# PNISR (Uncharacterized protein) in Gallus gallus

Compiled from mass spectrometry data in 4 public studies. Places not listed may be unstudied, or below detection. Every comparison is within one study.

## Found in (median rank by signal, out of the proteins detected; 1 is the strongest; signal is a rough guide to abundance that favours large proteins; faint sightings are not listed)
- bursa of Fabricius (Gallus gallus with Reticuloendotheliosis virus) | #2300 of 5600 (1 study)
- midbrain | #2700 of 5800 (1 study)
- DT40 cells | #3800 of 6100 (1 study)

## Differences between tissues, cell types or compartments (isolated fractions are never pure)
- migrasomes (collagen) vs cell body, in Gallus gallus embryo cells: 2.7-fold lower (n=3)
- migrasomes (trypsin) vs cell body, in Gallus gallus embryo cells: 2.5-fold lower (n=2)